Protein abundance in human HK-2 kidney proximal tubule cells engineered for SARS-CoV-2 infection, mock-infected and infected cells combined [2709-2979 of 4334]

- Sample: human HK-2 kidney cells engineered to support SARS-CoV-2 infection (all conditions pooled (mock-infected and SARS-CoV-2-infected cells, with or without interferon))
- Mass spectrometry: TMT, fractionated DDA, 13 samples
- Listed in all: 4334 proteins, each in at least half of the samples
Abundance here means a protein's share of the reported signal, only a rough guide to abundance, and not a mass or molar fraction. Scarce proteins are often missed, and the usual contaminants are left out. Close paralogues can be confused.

Rank	Gene	Accession	Protein	Organism	Abundance (ppm)
2709	CASK	O14936	Peripheral plasma membrane protein CASK	Homo sapiens	39
2710	EHBP1L1	Q8N3D4	EH domain-binding protein 1-like protein 1	Homo sapiens	39
2711	ANKMY2	Q8IV38	Ankyrin repeat and MYND domain-containing protein 2	Homo sapiens	39
2712	REXO4	Q9GZR2	RNA exonuclease 4	Homo sapiens	39
2713	NOL8	Q76FK4	Nucleolar protein 8	Homo sapiens	39
2714	DNTTIP1	Q9H147	Deoxynucleotidyltransferase terminal-interacting protein 1	Homo sapiens	39
2715	POLR2L	P62875	DNA-directed RNA polymerases I, II, and III subunit RPABC5	Homo sapiens	39
2716	DPP4	P27487	Dipeptidyl peptidase 4	Homo sapiens	39
2717	BRF1	Q92994	Transcription factor IIIB 90 kDa subunit	Homo sapiens	39
2718	WDR45B	Q5MNZ6	WD repeat domain phosphoinositide-interacting protein 3	Homo sapiens	39
2719	DNAJB4	Q9UDY4	DnaJ homolog subfamily B member 4	Homo sapiens	39
2720	USP22	Q9UPT9	Ubiquitin carboxyl-terminal hydrolase 22	Homo sapiens	39
2721	DUSP12	Q9UNI6	Dual specificity protein phosphatase 12	Homo sapiens	39
2722	TMEM109	Q9BVC6	Voltage-gated monoatomic cation channel TMEM109	Homo sapiens	39
2723	EIF1AD	Q8N9N8	Probable RNA-binding protein EIF1AD	Homo sapiens	39
2724	RTF2	Q9BY42	Replication termination factor 2	Homo sapiens	39
2725	CIAO2B	Q9Y3D0	Cytosolic iron-sulfur assembly component 2B	Homo sapiens	39
2726	BMS1	Q14692	Ribosome biogenesis protein BMS1 homolog	Homo sapiens	39
2727	IPO9	Q96P70	Importin-9	Homo sapiens	39
2728	SETD7	Q8WTS6	Histone-lysine N-methyltransferase SETD7	Homo sapiens	39
2729	NCBP1	Q09161	Nuclear cap-binding protein subunit 1	Homo sapiens	39
2730	GID8	Q9NWU2	Glucose-induced degradation protein 8 homolog	Homo sapiens	39
2731	UBE2J1	Q9Y385	Ubiquitin-conjugating enzyme E2 J1	Homo sapiens	39
2732	PATL1	Q86TB9	Protein PAT1 homolog 1	Homo sapiens	38
2733	L3HYPDH	Q96EM0	Trans-3-hydroxy-L-proline dehydratase	Homo sapiens	38
2734	ABHD14B	Q96IU4	Putative protein-lysine deacylase ABHD14B	Homo sapiens	38
2735	SCYL1	Q96KG9	N-terminal kinase-like protein	Homo sapiens	38
2736	CCDC12	Q8WUD4	Coiled-coil domain-containing protein 12	Homo sapiens	38
2737	IDH3G	P51553	Isocitrate dehydrogenase [NAD] subunit gamma, mitochondrial	Homo sapiens	38
2738	GATC	O43716	Glutamyl-tRNA(Gln) amidotransferase subunit C, mitochondrial	Homo sapiens	38
2739	CHLSN	Q9BRJ6	Protein cholesin	Homo sapiens	38
2740	LXN	Q9BS40	Latexin	Homo sapiens	38
2741	EPS8	Q12929	Epidermal growth factor receptor kinase substrate 8	Homo sapiens	38
2742	RHOT2	Q8IXI1	Mitochondrial Rho GTPase 2	Homo sapiens	38
2743	HAUS1	Q96CS2	HAUS augmin-like complex subunit 1	Homo sapiens	38
2744	KDM3A	Q9Y4C1	Lysine-specific demethylase 3A	Homo sapiens	38
2745	MACROD1	Q9BQ69	ADP-ribose glycohydrolase MACROD1	Homo sapiens	38
2746	GCSH	P23434	Glycine cleavage system H protein, mitochondrial	Homo sapiens	38
2747	SLMAP	Q14BN4	Sarcolemmal membrane-associated protein	Homo sapiens	38
2748	IFIT3	O14879	Interferon-induced protein with tetratricopeptide repeats 3	Homo sapiens	38
2749	POLR2J	P52435	DNA-directed RNA polymerase II subunit RPB11-a	Homo sapiens	38
2750	BICC1	Q9H694	Protein bicaudal C homolog 1	Homo sapiens	38
2751	ISOC2	Q96AB3	Isochorismatase domain-containing protein 2	Homo sapiens	38
2752	PBRM1	Q86U86	Protein polybromo-1	Homo sapiens	38
2753	UTP4	Q969X6	U3 small nucleolar RNA-associated protein 4 homolog	Homo sapiens	38
2754	SRGAP1	Q7Z6B7	SLIT-ROBO Rho GTPase-activating protein 1	Homo sapiens	38
2755	PARVA	Q9NVD7	Alpha-parvin	Homo sapiens	37
2756	RRP12	Q5JTH9	RRP12-like protein	Homo sapiens	37
2757	ACOX1	Q15067	Peroxisomal acyl-coenzyme A oxidase 1	Homo sapiens	37
2758	MARK2	Q7KZI7	Serine/threonine-protein kinase MARK2	Homo sapiens	37
2759	TRMT1	Q9NXH9	tRNA (guanine(26)-N(2))-dimethyltransferase	Homo sapiens	37
2760	PURB	Q96QR8	Transcriptional regulator protein Pur-beta	Homo sapiens	37
2761	RRAGA/RRAGB	Q7L523	Ras-related GTP-binding protein A	Homo sapiens	37
2762	SLX9	Q9NSI2	Ribosome biogenesis protein SLX9 homolog	Homo sapiens	37
2763	POGLUT1	Q8NBL1	Protein O-glucosyltransferase 1	Homo sapiens	37
2764	EIPR1	Q53HC9	EARP and GARP complex-interacting protein 1	Homo sapiens	37
2765	ZFP36L1	Q07352	mRNA decay activator protein ZFP36L1	Homo sapiens	37
2766	AP3M1	Q9Y2T2	AP-3 complex subunit mu-1	Homo sapiens	37
2767	ELOA	Q14241	Elongin-A	Homo sapiens	37
2768	PYCR1	P32322	Pyrroline-5-carboxylate reductase 1, mitochondrial	Homo sapiens	37
2769	SRXN1	Q9BYN0	Sulfiredoxin-1	Homo sapiens	37
2770	DHX8	Q14562	ATP-dependent RNA helicase DHX8	Homo sapiens	37
2771	TMED9	Q9BVK6	Transmembrane emp24 domain-containing protein 9	Homo sapiens	37
2772	CPSF1	Q10570	Cleavage and polyadenylation specificity factor subunit 1	Homo sapiens	37
2773	ISOC1	Q96CN7	Isochorismatase domain-containing protein 1	Homo sapiens	37
2774	GMPR2	Q9P2T1	GMP reductase 2	Homo sapiens	37
2775	LAMTOR1	Q6IAA8	Ragulator complex protein LAMTOR1	Homo sapiens	37
2776	NUF2	Q9BZD4	Kinetochore protein Nuf2	Homo sapiens	37
2777	DHX30	Q7L2E3	ATP-dependent RNA helicase DHX30	Homo sapiens	37
2778	DPF2	Q92785	Zinc finger protein ubi-d4	Homo sapiens	36
2779	HDHD5	Q9BXW7	Haloacid dehalogenase-like hydrolase domain-containing 5	Homo sapiens	36
2780	TOR1AIP2	Q8NFQ8	Torsin-1A-interacting protein 2	Homo sapiens	36
2781	IL18	Q14116	Interleukin-18	Homo sapiens	36
2782	MRPL3	P09001	Large ribosomal subunit protein uL3m	Homo sapiens	36
2783	BRAP	Q7Z569	BRCA1-associated protein	Homo sapiens	36
2784	NOL3	O60936	Nucleolar protein 3	Homo sapiens	36
2785	TMEM209	Q96SK2	Transmembrane protein 209	Homo sapiens	36
2786	MPP1	Q00013	55 kDa erythrocyte membrane protein	Homo sapiens	36
2787	GPS2	Q13227	G protein pathway suppressor 2	Homo sapiens	36
2788	UBE2G1	P62253	Ubiquitin-conjugating enzyme E2 G1	Homo sapiens	36
2789	MAP3K4	Q9Y6R4	Mitogen-activated protein kinase kinase kinase 4	Homo sapiens	36
2790	CUL5	Q93034	Cullin-5	Homo sapiens	36
2791	STRN3	Q13033	Striatin-3	Homo sapiens	36
2792	GADD45GIP1	Q8TAE8	Large ribosomal subunit protein mL64	Homo sapiens	36
2793	STX4	Q12846	Syntaxin-4	Homo sapiens	36
2794	COMMD3	Q9UBI1	COMM domain-containing protein 3	Homo sapiens	36
2795	CMTR1	Q8N1G2	Cap-specific mRNA (nucleoside-2'-O-)-methyltransferase 1	Homo sapiens	36
2796	DVL2	O14641	Segment polarity protein dishevelled homolog DVL-2	Homo sapiens	36
2797	ADISSP	Q9GZN8	Adipose-secreted signaling protein	Homo sapiens	36
2798	GNE	Q9Y223	Bifunctional UDP-N-acetylglucosamine 2-epimerase/N-acetylmannosamine kinase	Homo sapiens	36
2799	GCLC	P48506	Glutamate--cysteine ligase catalytic subunit	Homo sapiens	36
2800	BCKDHA	P12694	2-oxoisovalerate dehydrogenase subunit alpha, mitochondrial	Homo sapiens	36
2801	MRPS30	Q9NP92	Large ribosomal subunit protein mL65	Homo sapiens	35
2802	RBMS2	Q15434	RNA-binding motif, single-stranded-interacting protein 2	Homo sapiens	35
2803	COPS7A	Q9UBW8	COP9 signalosome complex subunit 7a	Homo sapiens	35
2804	RIPOR1	Q6ZS17	Rho family-interacting cell polarization regulator 1	Homo sapiens	35
2805	SP100	P23497	Nuclear autoantigen Sp-100	Homo sapiens	35
2806	MAPKAPK5	Q8IW41	MAP kinase-activated protein kinase 5	Homo sapiens	35
2807	FAM98A	Q8NCA5	Protein FAM98A	Homo sapiens	35
2808	SH2D4A	Q9H788	SH2 domain-containing protein 4A	Homo sapiens	35
2809	CCDC90B	Q9GZT6	Coiled-coil domain-containing protein 90B, mitochondrial	Homo sapiens	35
2810	ADGRG1	Q9Y653	Adhesion G-protein coupled receptor G1	Homo sapiens	35
2811	ASAP1	Q9ULH1	Arf-GAP with SH3 domain, ANK repeat and PH domain-containing protein 1	Homo sapiens	35
2812	FTO	Q9C0B1	Alpha-ketoglutarate-dependent dioxygenase FTO	Homo sapiens	35
2813	ERAP2	Q6P179	Endoplasmic reticulum aminopeptidase 2	Homo sapiens	35
2814	PLXND1	Q9Y4D7	Plexin-D1	Homo sapiens	35
2815	H1-0	P07305	Histone H1.0	Homo sapiens	35
2816	TBC1D10B	Q4KMP7	TBC1 domain family member 10B	Homo sapiens	35
2817	DPCD	Q9BVM2	Protein DPCD	Homo sapiens	35
2818	ZCCHC3	Q9NUD5	Zinc finger CCHC domain-containing protein 3	Homo sapiens	35
2819	UBAP2	Q5T6F2	Ubiquitin-associated protein 2	Homo sapiens	35
2820	BBX	Q8WY36	HMG box transcription factor BBX	Homo sapiens	35
2821	DIP2B	Q9P265	Disco-interacting protein 2 homolog B	Homo sapiens	35
2822	CYP51A1	Q16850	Lanosterol 14-alpha demethylase	Homo sapiens	35
2823	KPNA6	O60684	Importin subunit alpha-7	Homo sapiens	35
2824	PAM16/CORO7	Q9Y3D7	Mitochondrial import inner membrane translocase subunit TIM16	Homo sapiens	35
2825	ARMCX3	Q9UH62	Armadillo repeat-containing X-linked protein 3	Homo sapiens	35
2826	GTF2B	Q00403	Transcription initiation factor IIB	Homo sapiens	35
2827	TOR4A	Q9NXH8	Torsin-4A	Homo sapiens	35
2828	SUGP1	Q8IWZ8	SURP and G-patch domain-containing protein 1	Homo sapiens	35
2829	GMPPA	Q96IJ6	Mannose-1-phosphate guanylyltransferase regulatory subunit alpha	Homo sapiens	35
2830	PRCC	Q92733	Proline-rich protein PRCC	Homo sapiens	35
2831	RASAL2	Q9UJF2	Ras GTPase-activating protein nGAP	Homo sapiens	35
2832	APPL2	Q8NEU8	DCC-interacting protein 13-beta	Homo sapiens	35
2833	PRC1	O43663	Protein regulator of cytokinesis 1	Homo sapiens	35
2834	TAF12	Q16514	Transcription initiation factor TFIID subunit 12	Homo sapiens	35
2835	PRSS23	O95084	Serine protease 23	Homo sapiens	35
2836	BAIAP2	Q9UQB8	BAR/IMD domain-containing adapter protein 2	Homo sapiens	35
2837	PTPN23	Q9H3S7	Tyrosine-protein phosphatase non-receptor type 23	Homo sapiens	34
2838	SURF2	Q15527	Surfeit locus protein 2	Homo sapiens	34
2839	NCAPD3	P42695	Condensin-2 complex subunit D3	Homo sapiens	34
2840	RUFY1	Q96T51	RUN and FYVE domain-containing protein 1	Homo sapiens	34
2841	ZNF598	Q86UK7	E3 ubiquitin-protein ligase ZNF598	Homo sapiens	34
2842	CAT	P04040	Catalase	Homo sapiens	34
2843	AURKB	Q96GD4	Aurora kinase B	Homo sapiens	34
2844	TSG101	Q99816	Tumor susceptibility gene 101 protein	Homo sapiens	34
2845	SHC1	P29353	SHC-transforming protein 1	Homo sapiens	34
2846	MGAT1	P26572	Alpha-1,3-mannosyl-glycoprotein 2-beta-N-acetylglucosaminyltransferase	Homo sapiens	34
2847	KRAS	P01116	GTPase KRas	Homo sapiens	34
2848	SLC39A14	Q15043	Metal cation symporter ZIP14	Homo sapiens	34
2849	NUBP2	Q9Y5Y2	Cytosolic Fe-S cluster assembly factor NUBP2	Homo sapiens	34
2850	OBSL1	O75147	Obscurin-like protein 1	Homo sapiens	34
2851	NOP53	Q9NZM5	Ribosome biogenesis protein NOP53	Homo sapiens	34
2852	MT1E	P04732	Metallothionein-1E	Homo sapiens	34
2853	SPG21	Q9NZD8	Maspardin	Homo sapiens	34
2854	DAP	P51397	Death-associated protein 1	Homo sapiens	34
2855	SDF2L1	Q9HCN8	Stromal cell-derived factor 2-like protein 1	Homo sapiens	34
2856	FDXR	P22570	NADPH:adrenodoxin oxidoreductase, mitochondrial	Homo sapiens	34
2857	EHMT2	Q96KQ7	Histone-lysine N-methyltransferase EHMT2	Homo sapiens	34
2858	IRF2BP1	Q8IU81	Interferon regulatory factor 2-binding protein 1	Homo sapiens	34
2859	LMO7	Q8WWI1	LIM domain only protein 7	Homo sapiens	34
2860	ZNF687	Q8N1G0	Zinc finger protein 687	Homo sapiens	34
2861	ZHX2	Q9Y6X8	Zinc fingers and homeoboxes protein 2	Homo sapiens	34
2862	EIF2B1	Q14232	Translation initiation factor eIF2B subunit alpha	Homo sapiens	34
2863	CHAF1B	Q13112	Chromatin assembly factor 1 subunit B	Homo sapiens	34
2864	PPFIA1	Q13136	Liprin-alpha-1	Homo sapiens	34
2865	CHD1L	Q86WJ1	Chromodomain-helicase-DNA-binding protein 1-like	Homo sapiens	34
2866	AKAP13	Q12802	A-kinase anchor protein 13	Homo sapiens	34
2867	NOC3L	Q8WTT2	Nucleolar complex protein 3 homolog	Homo sapiens	34
2868	KAT8	Q9H7Z6	Histone acetyltransferase KAT8	Homo sapiens	33
2869	PAIP1	Q9H074	Polyadenylate-binding protein-interacting protein 1	Homo sapiens	33
2870	NDUFA10	O95299	NADH dehydrogenase [ubiquinone] 1 alpha subcomplex subunit 10, mitochondrial	Homo sapiens	33
2871	EXOSC4	Q9NPD3	Exosome complex component RRP41	Homo sapiens	33
2872	SSR3	Q9UNL2	Translocon-associated protein subunit gamma	Homo sapiens	33
2873	STK25	O00506	Serine/threonine-protein kinase 25	Homo sapiens	33
2874	TPD52L1	Q16890	Tumor protein D53	Homo sapiens	33
2875	HMGN3	Q15651	High mobility group nucleosome-binding domain-containing protein 3	Homo sapiens	33
2876	MLEC	Q14165	Malectin	Homo sapiens	33
2877	RAB9A	P51151	Ras-related protein Rab-9A	Homo sapiens	33
2878	MED30	Q96HR3	Mediator of RNA polymerase II transcription subunit 30	Homo sapiens	33
2879	BLM	P54132	RecQ-like DNA helicase BLM	Homo sapiens	33
2880	CCDC93	Q567U6	Coiled-coil domain-containing protein 93	Homo sapiens	33
2881	TRAF2	Q12933	TNF receptor-associated factor 2	Homo sapiens	33
2882	DMAP1	Q9NPF5	DNA methyltransferase 1-associated protein 1	Homo sapiens	33
2883	OSTF1	Q92882	Osteoclast-stimulating factor 1	Homo sapiens	33
2884	MAP4K5	Q9Y4K4	Mitogen-activated protein kinase kinase kinase kinase 5	Homo sapiens	33
2885	MRI1	Q9BV20	Methylthioribose-1-phosphate isomerase	Homo sapiens	33
2886	H1-10	Q92522	Histone H1.10	Homo sapiens	33
2887	LAMTOR4	Q0VGL1	Ragulator complex protein LAMTOR4	Homo sapiens	33
2888	CNTRL	Q7Z7A1	Centriolin	Homo sapiens	33
2889	SSR4	P51571	Translocon-associated protein subunit delta	Homo sapiens	33
2890	BTF3L4	Q96K17	Transcription factor BTF3 homolog 4	Homo sapiens	32
2891	EIF2D	P41214	Eukaryotic translation initiation factor 2D	Homo sapiens	32
2892	OCRL	Q01968	Inositol polyphosphate 5-phosphatase OCRL	Homo sapiens	32
2893	MTHFS	P49914	5-formyltetrahydrofolate cyclo-ligase	Homo sapiens	32
2894	FNTB	P49356	Protein farnesyltransferase subunit beta	Homo sapiens	32
2895	DUSP23	Q9BVJ7	Dual specificity protein phosphatase 23	Homo sapiens	32
2896	NOP16	Q9Y3C1	Nucleolar protein 16	Homo sapiens	32
2897	ARHGDIB	P52566	Rho GDP-dissociation inhibitor 2	Homo sapiens	32
2898	BTAF1	O14981	TATA-binding protein-associated factor 172	Homo sapiens	32
2899	7a	P0DTC7	ORF7a protein	Severe acute respiratory syndrome coronavirus 2	32
2900	POGZ	Q7Z3K3	Pogo transposable element with ZNF domain	Homo sapiens	32
2901	VAMP8	Q9BV40	Vesicle-associated membrane protein 8	Homo sapiens	32
2902	SRPK2	P78362	SRSF protein kinase 2	Homo sapiens	32
2903	NSRP1	Q9H0G5	Nuclear speckle splicing regulatory protein 1	Homo sapiens	32
2904	GTSE1	Q9NYZ3	G2 and S phase-expressed protein 1	Homo sapiens	32
2905	NDUFB6	O95139	NADH dehydrogenase [ubiquinone] 1 beta subcomplex subunit 6	Homo sapiens	32
2906	BNIP3	Q12983	BCL2/adenovirus E1B 19 kDa protein-interacting protein 3	Homo sapiens	32
2907	H3-3A/H3-5	P84243	Histone H3.3	Homo sapiens	32
2908	CSNK1A1	P48729	Casein kinase I isoform alpha	Homo sapiens	32
2909	NDUFAF2	Q8N183	NADH dehydrogenase [ubiquinone] 1 alpha subcomplex assembly factor 2	Homo sapiens	32
2910	NIT1	Q86X76	Deaminated glutathione amidase	Homo sapiens	32
2911	NUDT1	P36639	Oxidized purine nucleoside triphosphate hydrolase	Homo sapiens	32
2912	ACACA	Q13085	Acetyl-CoA carboxylase 1	Homo sapiens	32
2913	NAXE	Q8NCW5	NAD(P)H-hydrate epimerase	Homo sapiens	32
2914	RBM34	P42696	RNA-binding protein 34	Homo sapiens	32
2915	NOC2L	Q9Y3T9	Nucleolar complex protein 2 homolog	Homo sapiens	32
2916	IVNS1ABP	Q9Y6Y0	Influenza virus NS1A-binding protein	Homo sapiens	32
2917	RAB32	Q13637	Ras-related protein Rab-32	Homo sapiens	32
2918	RAB11FIP1	Q6WKZ4	Rab11 family-interacting protein 1	Homo sapiens	32
2919	LRWD1	Q9UFC0	Leucine-rich repeat and WD repeat-containing protein 1	Homo sapiens	32
2920	PAXBP1	Q9Y5B6	PAX3- and PAX7-binding protein 1	Homo sapiens	31
2921	SERPINB8	P50452	Serpin B8	Homo sapiens	31
2922	INCENP	Q9NQS7	Inner centromere protein	Homo sapiens	31
2923	WDR82	Q6UXN9	WD repeat-containing protein 82	Homo sapiens	31
2924	TCEAL3/TCEAL5/TCEAL6	Q969E4	Transcription elongation factor A protein-like 3	Homo sapiens	31
2925	ZNF217	O75362	Zinc finger protein 217	Homo sapiens	31
2926	AKT1S1	Q96B36	Proline-rich AKT1 substrate 1	Homo sapiens	31
2927	MRPL23	Q16540	Large ribosomal subunit protein uL23m	Homo sapiens	31
2928	DCTD	P32321	Deoxycytidylate deaminase	Homo sapiens	31
2929	FLOT2	Q14254	Flotillin-2	Homo sapiens	31
2930	HELLS	Q9NRZ9	Lymphoid-specific helicase	Homo sapiens	31
2931	MSI2	Q96DH6	RNA-binding protein Musashi homolog 2	Homo sapiens	31
2932	MAP1LC3B/MAP1LC3B2	Q9GZQ8	Microtubule-associated protein 1 light chain 3 beta	Homo sapiens	31
2933	LEMD3	Q9Y2U8	Inner nuclear membrane protein Man1	Homo sapiens	31
2934	NCKAP1	Q9Y2A7	Nck-associated protein 1	Homo sapiens	31
2935	CGGBP1	Q9UFW8	CGG triplet repeat-binding protein 1	Homo sapiens	31
2936	GLUL	P15104	Glutamine synthetase	Homo sapiens	31
2937	MRPL16	Q9NX20	Large ribosomal subunit protein uL16m	Homo sapiens	31
2938	TPMT	P51580	Thiopurine S-methyltransferase	Homo sapiens	31
2939	LMF2	Q9BU23	Lipase maturation factor 2	Homo sapiens	31
2940	UFC1	Q9Y3C8	Ubiquitin-fold modifier-conjugating enzyme 1	Homo sapiens	31
2941	KLC4	Q9NSK0	Kinesin light chain 4	Homo sapiens	31
2942	FYTTD1	Q96QD9	UAP56-interacting factor	Homo sapiens	31
2943	APOL2	Q9BQE5	Apolipoprotein L2	Homo sapiens	31
2944	CYB5R1	Q9UHQ9	NADH-cytochrome b5 reductase 1	Homo sapiens	31
2945	CAMSAP1	Q5T5Y3	Calmodulin-regulated spectrin-associated protein 1	Homo sapiens	31
2946	GINS1	Q14691	DNA replication complex GINS protein PSF1	Homo sapiens	31
2947	TOR1B	O14657	Torsin-1B	Homo sapiens	31
2948	STAT6	P42226	Signal transducer and activator of transcription 6	Homo sapiens	31
2949	EXOSC5	Q9NQT4	Exosome complex component RRP46	Homo sapiens	31
2950	DYNLL2	Q96FJ2	Dynein light chain 2, cytoplasmic	Homo sapiens	31
2951	EIF2B3	Q9NR50	Translation initiation factor eIF2B subunit gamma	Homo sapiens	31
2952	LCMT1	Q9UIC8	Leucine carboxyl methyltransferase 1	Homo sapiens	30
2953	CNOT9	Q92600	CCR4-NOT transcription complex subunit 9	Homo sapiens	30
2954	DYRK1A	Q13627	Dual specificity tyrosine-phosphorylation-regulated kinase 1A	Homo sapiens	30
2955	ISG20L2	Q9H9L3	Interferon-stimulated 20 kDa exonuclease-like 2	Homo sapiens	30
2956	TMA16	Q96EY4	Translation machinery-associated protein 16	Homo sapiens	30
2957	TTC9C	Q8N5M4	Tetratricopeptide repeat protein 9C	Homo sapiens	30
2958	L1CAM	P32004	Neural cell adhesion molecule L1	Homo sapiens	30
2959	SAP130	Q9H0E3	Histone deacetylase complex subunit SAP130	Homo sapiens	30
2960	ZNF845	Q96IR2	Zinc finger protein 845	Homo sapiens	30
2961	SAMD4B	Q5PRF9	Protein Smaug homolog 2	Homo sapiens	30
2962	ANKHD1	Q8IWZ3	Ankyrin repeat and KH domain-containing protein 1	Homo sapiens	30
2963	KIF21A	Q7Z4S6	Kinesin-like protein KIF21A	Homo sapiens	30
2964	RIOX2	Q8IUF8	Ribosomal oxygenase 2	Homo sapiens	30
2965	GLB1	P16278	Beta-galactosidase	Homo sapiens	30
2966	LAMA5	O15230	Laminin subunit alpha-5	Homo sapiens	30
2967	GALM	Q96C23	Galactose mutarotase	Homo sapiens	30
2968	DPY30	Q9C005	Protein dpy-30 homolog	Homo sapiens	30
2969	STEEP1	Q9H5V9	STING ER exit protein	Homo sapiens	30
2970	TASOR	Q9UK61	Protein TASOR	Homo sapiens	30
2971	ROMO1	P60602	Reactive oxygen species modulator 1	Homo sapiens	30
2972	SLC2A1	P11166	Solute carrier family 2, facilitated glucose transporter member 1	Homo sapiens	30
2973	LTN1	O94822	E3 ubiquitin-protein ligase listerin	Homo sapiens	30
2974	GLRX5	Q86SX6	Glutaredoxin-related protein 5, mitochondrial	Homo sapiens	30
2975	NOTCH3	Q9UM47	Neurogenic locus notch homolog protein 3	Homo sapiens	30
2976	RNGTT	O60942	mRNA-capping enzyme	Homo sapiens	30
2977	RPS29	P62273	Small ribosomal subunit protein uS14	Homo sapiens	30
2978	AURKA	O14965	Aurora kinase A	Homo sapiens	30
2979	NT5C	Q8TCD5	5'(3')-deoxyribonucleotidase, cytosolic type	Homo sapiens	30